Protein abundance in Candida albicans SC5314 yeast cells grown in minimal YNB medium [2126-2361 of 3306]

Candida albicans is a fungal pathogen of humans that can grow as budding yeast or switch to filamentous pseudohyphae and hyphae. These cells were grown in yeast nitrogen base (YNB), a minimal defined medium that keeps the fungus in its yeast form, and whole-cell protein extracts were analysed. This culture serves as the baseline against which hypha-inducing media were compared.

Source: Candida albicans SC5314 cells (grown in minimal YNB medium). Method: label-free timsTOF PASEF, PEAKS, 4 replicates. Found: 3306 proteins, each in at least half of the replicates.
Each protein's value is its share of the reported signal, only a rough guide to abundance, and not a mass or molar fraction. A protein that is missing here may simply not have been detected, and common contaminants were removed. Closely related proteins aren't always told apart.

Rank,Symbol,Description,Amount (ppm)
2126,orf19.7149,F-box domain-containing protein,11
2127,TFG1,Transcription initiation factor IIF subunit alpha,11
2128,AYR1,Acylglycerone-phosphate reductase,11
2129,MAC1,Metal-binding activator 1,11
2130,ARF3,Arf3p,10
2131,HYR1,Hyphally regulated cell wall protein 1,10
2132,orf19.10353,E1 ubiquitin-activating protein,10
2133,orf19.13221,Ras-GAP domain-containing protein,10
2134,orf19.12703,Putative alanine--tRNA ligase,10
2135,RER2,Alkyl transferase,10
2136,TYR1,Prephenate dehydrogenase,10
2137,CST20,Serine/threonine-protein kinase CST20,10
2138,orf19.9508,"Altered inheritance of mitochondria protein 24, mitochondrial",10
2139,orf19.7200,DUF4259 domain-containing protein,10
2140,orf19.12507,FG-nucleoporin,10
2141,orf19.14080,Protein HRI1,10
2142,orf19.11243,Elongator complex protein 4,10
2143,orf19.10817,"N,N-dimethylaniline monooxygenase",10
2144,TIM21,Mitochondrial import inner membrane translocase subunit TIM21,10
2145,orf19.12428,TPR_REGION domain-containing protein,10
2146,VPS75,Protein SET,10
2147,RPA12,DNA-directed RNA polymerase subunit,10
2148,RVS162,RVS161-like protein RVS162,10
2149,MSO1,Mso1p,10
2150,SAP6,Secreted aspartic protease 6,10
2151,orf19.13918,Membrane insertase,10
2152,orf19.7957,Cleavage and polyadenylation specificity factor subunit 2,10
2153,orf19.10075,3'-5'-exodeoxyribonuclease,10
2154,YHB5,nitric oxide dioxygenase,10
2155,orf19.9598,AB hydrolase-1 domain-containing protein,9.9
2156,orf19.71,PDZ GRASP-type domain-containing protein,9.9
2157,orf19.14010,Translin,9.9
2158,orf19.8566,Uncharacterized protein,9.9
2159,DFR1,Dihydrofolate reductase,9.9
2160,PEX1,Peroxin-1,9.9
2161,SEC15,Exocyst complex component SEC15,9.9
2162,orf19.446.1,NADH dehydrogenase [ubiquinone] 1 beta subcomplex subunit 7,9.9
2163,UBC15,Ubc15p,9.9
2164,ECM42,"Arginine biosynthesis bifunctional protein ArgJ, mitochondrial",9.8
2165,YAE1,Protein YAE1,9.8
2166,orf19.9109,Zn(2+) transporter,9.8
2167,YSH1,Endoribonuclease YSH1,9.7
2168,CFT1,Protein CFT1,9.7
2169,orf19.10850,UBA domain-containing protein,9.7
2170,POL32,DNA polymerase delta subunit 3,9.7
2171,IPK1,Inositol-pentakisphosphate 2-kinase,9.7
2172,orf19.13695,TMEM14-domain-containing protein,9.7
2173,ESF2,Pre-rRNA-processing protein ESF2,9.6
2174,orf19.3774.1,Ubiquitin-like modifier HUB1,9.6
2175,IML2,Inclusion body clearance protein IML2,9.6
2176,orf19.13790,AAA family ATPase,9.6
2177,RAD27,Flap endonuclease 1,9.6
2178,orf19.8499,SED5-binding protein 3,9.6
2179,MRPL37,Mitochondrial 54S ribosomal protein YmL37,9.5
2180,orf19.9988,Nucleotide exchange factor SIL1,9.5
2181,orf19.9338,Phosducin domain-containing protein,9.5
2182,orf19.7210,UPF0103-domain-containing protein,9.5
2183,RPA34,DNA-directed RNA polymerase I subunit,9.4
2184,APN1,DNA-(Apurinic or apyrimidinic site) lyase,9.4
2185,RBE1,Repressed by EFG1 protein 1,9.3
2186,orf19.12000,Nucleoporin POM33,9.3
2187,CWH41,Mannosyl-oligosaccharide glucosidase,9.3
2188,orf19.13018,"Alpha-1,3-mannosyltransferase CMT1",9.3
2189,SRB4,Mediator of RNA polymerase II transcription subunit 17,9.3
2190,PHHB,4a-hydroxytetrahydrobiopterin dehydratase,9.3
2191,orf19.11463,Putative RNA helicase,9.3
2192,ERG26,"Sterol-4-alpha-carboxylate 3-dehydrogenase ERG26, decarboxylating",9.3
2193,orf19.13851,Iwr1 domain-containing protein,9.3
2194,RRM3,ATP-dependent DNA helicase RRM3,9.3
2195,DRS2,Phospholipid-transporting ATPase,9.3
2196,DFG5,"Mannan endo-1,6-alpha-mannosidase DFG5",9.2
2197,orf19.9737,Diphthamide synthase,9.2
2198,MEF2,"Ribosome-releasing factor 2, mitochondrial",9.2
2199,MSM1,methionine--tRNA ligase,9.1
2200,orf19.10534,UPF0047 protein YjbQ,9.1
2201,EXO84,Exocyst complex component EXO84,9.1
2202,orf19.10188,Smc5-Smc6 complex subunit,9.1
2203,orf19.10647,UBX domain-containing protein,9.1
2204,orf19.6667,SAP30_Sin3_bdg domain-containing protein,9.1
2205,MSH6,DNA mismatch repair protein,9.1
2206,KTI12,Kti12p,9
2207,orf19.8220,CX9C domain-containing protein,9
2208,orf19.13662,Nfu_N domain-containing protein,9
2209,orf19.9298,HMG box domain-containing protein,9
2210,orf19.10051,ZZ-type domain-containing protein,9
2211,orf19.7884,Mitochondrial pyruvate carrier,9
2212,orf19.13958,Glycosidase,9
2213,MRS4,Fe(2+) transporter,8.9
2214,orf19.11749,Protein Ycf2,8.9
2215,orf19.13764,Putative mitochondrial 37S ribosomal protein SWS2,8.9
2216,RRP9,Rrp9p,8.9
2217,TIM13,Mitochondrial import inner membrane translocase subunit TIM13,8.9
2218,orf19.13769,Vac14_Fig4_bd domain-containing protein,8.8
2219,NOP14,SnoRNA-binding rRNA-processing protein,8.8
2220,orf19.14045,RING-type domain-containing protein,8.8
2221,orf19.13063,Sec1-like protein,8.8
2222,VPS70,Putative zinc metalloprotease,8.7
2223,PLB3,Lysophospholipase,8.7
2224,SLP3,PHB domain-containing protein,8.7
2225,orf19.9187,Cyclin-dependent serine/threonine protein kinase,8.7
2226,orf19.13279,Endoplasmic reticulum junction formation protein lunapark,8.7
2227,orf19.12182,Protein transport protein sec16,8.7
2228,PRP13,Mitochondrial escape protein 2,8.7
2229,POP2,CCR4-NOT core DEDD family RNase subunit,8.7
2230,SNP3,U6 snRNA-associated Sm-like protein LSm2,8.7
2231,CTP1,Mitochondrial thiamine pyrophosphate carrier 1,8.6
2232,XOG1,"Glucan 1,3-beta-glucosidase",8.6
2233,GYP5,Oxidant-induced cell-cycle arrest protein 5,8.6
2234,orf19.9659,Transcription factor IIF subunit,8.6
2235,RAP1,DNA-binding protein RAP1,8.6
2236,orf19.13592,Leucine rich repeat protein,8.6
2237,MRP17,Mitochondrial 37S ribosomal protein YmS16,8.6
2238,FAL1,ATP-dependent RNA helicase FAL1,8.6
2239,KAE1,tRNA N6-adenosine threonylcarbamoyltransferase,8.5
2240,orf19.11626,Glutathione-disulfide reductase,8.5
2241,RPC31,DNA-directed RNA polymerase III subunit,8.5
2242,orf19.10405,Conserved protein,8.5
2243,MSH2,Mismatch repair ATPase,8.5
2244,CRG1,Crg1p,8.4
2245,orf19.4192.1,Iwr1 domain-containing protein,8.4
2246,orf19.10814,Exosome non-catalytic core subunit,8.4
2247,orf19.9514,OTU domain-containing protein,8.4
2248,IPI3,Pre-rRNA-processing protein IPI3,8.4
2249,orf19.13133,FG-nucleoporin,8.4
2250,orf19.10407,YL1_C domain-containing protein,8.4
2251,orf19.12008,SUI1 domain-containing protein,8.4
2252,orf19.7183,ER membrane protein complex subunit 4,8.4
2253,COQ3,"Ubiquinone biosynthesis O-methyltransferase, mitochondrial",8.4
2254,RSC4,Bromo domain-containing protein,8.3
2255,orf19.10263,BTB_2 domain-containing protein,8.3
2256,orf19.11958,Aspartate--tRNA ligase,8.3
2257,orf19.10347,Processing of GAS1 and ALP protein 2,8.3
2258,orf19.14175,Ribosome biogenesis protein NOP53,8.3
2259,PAM17,"Presequence translocated-associated motor subunit PAM17, mitochondrial",8.3
2260,BEM1,Phosphatidylinositol-3-phosphate-binding protein,8.3
2261,ALS1,Agglutinin-like protein 1,8.2
2262,orf19.6905,UPF0052-domain-containing protein,8.2
2263,orf19.12372,Mid2 domain-containing protein,8.2
2264,orf19.13983,Ethionine resistance-conferring protein 1,8.2
2265,orf19.11561,Ribonuclease H2 subunit B,8.2
2266,RPD3,Histone deacetylase,8.2
2267,CSI2,Csi2p,8.2
2268,orf19.11738,PUM-HD domain-containing protein,8.2
2269,CEK1,Extracellular signal-regulated kinase 1,8.2
2270,orf19.10197,Transcription initiation factor IIA large subunit,8.2
2271,orf19.11019,Vacuolar membrane protein,8.1
2272,CMK1,Protein kinase,8.1
2273,orf19.14128,NAD(P)-binding protein,8.1
2274,SDC1,Sdc1p,8.1
2275,orf19.2472.1,Cytochrome c oxidase assembly factor 3,8.1
2276,EFR3,Protein EFR3,8.1
2277,COQ2,"4-hydroxybenzoate polyprenyltransferase, mitochondrial",8.1
2278,TBP1,TATA-box-binding protein,8.1
2279,orf19.8970,Protein disulfide isomerase,8
2280,orf19.8377,Dilute domain-containing protein,8
2281,CAALFM_C210720CA,Probable magnesium transporter,8
2282,orf19.6610,ARM repeat-containing protein,8
2283,orf19.13904,Golgi SNAP receptor complex member 1,8
2284,YMC1,Organic acid transporter,8
2285,orf19.8936,Sulfurtransferase,7.9
2286,FTR2,Ftr2p,7.9
2287,DLD1,D-lactate dehydrogenase (cytochrome),7.9
2288,orf19.13678,NEDD8-activating enzyme E1 regulatory subunit,7.9
2289,orf19.10020,Peptide hydrolase,7.9
2290,VCX1,Vacuolar calcium ion transporter,7.9
2291,ORM1,Sphingolipid homeostasis protein,7.9
2292,GDE1,Glycerophosphocholine phosphodiesterase GDE1,7.8
2293,ALG2,"Alpha-1,3/1,6-mannosyltransferase ALG2",7.8
2294,ERV1,Sulfhydryl oxidase,7.8
2295,IPK2,Kinase,7.8
2296,CTR1,Copper transport protein CTR1,7.8
2297,GDT1,GDT1 family protein,7.8
2298,orf19.9291,Cytokinin riboside 5'-monophosphate phosphoribohydrolase,7.8
2299,COQ4,"Ubiquinone biosynthesis protein COQ4, mitochondrial",7.7
2300,orf19.12085,RXT2_N domain-containing protein,7.7
2301,orf19.10860,NAD(P)-binding protein,7.7
2302,CAALFM_C604650WA,Vacuolar membrane protease,7.6
2303,orf19.11285,Autophagy-related protein 9,7.6
2304,orf19.13663,Signal recognition particle receptor subunit beta,7.6
2305,SCO1,Cu-binding protein,7.6
2306,URM1,Ubiquitin-related modifier 1,7.6
2307,orf19.12298,BING4CT domain-containing protein,7.6
2308,TBF1,Transcription factor TBF1,7.6
2309,orf19.9473,Abhydrolase_3 domain-containing protein,7.6
2310,SEC10,Exocyst subunit,7.6
2311,NAM2,leucine--tRNA ligase,7.6
2312,NHX1,Sodium/hydrogen exchanger,7.6
2313,DFI1,Cell-surface associated glycoprotein DFI1,7.6
2314,BMT1,Beta-mannosyltransferase 1,7.6
2315,orf19.9358,Anaphase promoting complex subunit,7.6
2316,FDC1,Ferulic acid decarboxylase 1,7.5
2317,orf19.9341,Mitochondrial group I intron splicing factor CCM1,7.5
2318,MVP1,Sorting nexin MVP1,7.5
2319,RIB2,Bifunctional DRAP deaminase/tRNA pseudouridine synthase,7.5
2320,TLO16,Tlo16p,7.5
2321,orf19.8722,Phytanoyl-CoA dioxygenase,7.5
2322,orf19.11017,Early meiotic induction protein 1,7.4
2323,SEC6,SNARE-binding exocyst subunit,7.4
2324,orf19.10445,DUF1751-domain-containing protein,7.4
2325,ARL3,Arf family GTPase,7.4
2326,IMG2,Mitochondrial 54S ribosomal protein IMG2,7.4
2327,orf19.12274,Sidoreflexin,7.4
2328,NOP9,Nucleolar protein 9,7.3
2329,CAP4,Cap4p,7.3
2330,SUS1,Transcription and mRNA export factor SUS1,7.3
2331,orf19.12193,Conserved oligomeric Golgi complex subunit 5,7.3
2332,orf19.10654,ACT_7 domain-containing protein,7.3
2333,GPX3,Glutathione peroxidase-like peroxiredoxin GPX3,7.3
2334,orf19.8219,WD_REPEATS_REGION domain-containing protein,7.2
2335,TPT1,2'-phosphotransferase,7.2
2336,MNN11,"Alpha-1,6-mannosyltransferase",7.2
2337,orf19.12673,Hsp90 cochaperone,7.2
2338,orf19.7059,mRNA-processing endoribonuclease,7.1
2339,orf19.8707,Thiamine pyrophosphokinase,7.1
2340,orf19.13990,asparagine--tRNA ligase,7.1
2341,RPC53,DNA-directed RNA polymerase III subunit,7.1
2342,RLP24,Ribosome biogenesis protein RLP24,7.1
2343,orf19.13460,t-SNARE syntaxin,7.1
2344,VRP1,Vrp1p,7.1
2345,orf19.7098,Transcriptional regulator,7.1
2346,orf19.13607,C2H2-type domain-containing protein,7
2347,SPT8,SAGA complex subunit,7
2348,orf19.10050,Methyltransf_11 domain-containing protein,7
2349,SMD3,Small nuclear ribonucleoprotein Sm D3,7
2350,orf19.7088,Threonylcarbamoyl-AMP synthase,7
2351,orf19.1440.2,KTSC domain-containing protein,7
2352,CCJ1,J domain-containing protein,7
2353,orf19.9662,Uricase,7
2354,PTR22,Ptr22p,6.9
2355,orf19.11840,AAA domain-containing protein,6.9
2356,QCR10,"Cytochrome b-c1 complex subunit 10, mitochondrial",6.9
2357,orf19.7812,SpoU_sub_bind domain-containing protein,6.9
2358,orf19.8889,Capsid protein,6.9
2359,MGM101,Mitochondrial genome maintenance protein MGM101,6.9
2360,DBP9,ATP-dependent RNA helicase DBP9,6.9
2361,orf19.7793,Ribosomal protein L1,6.8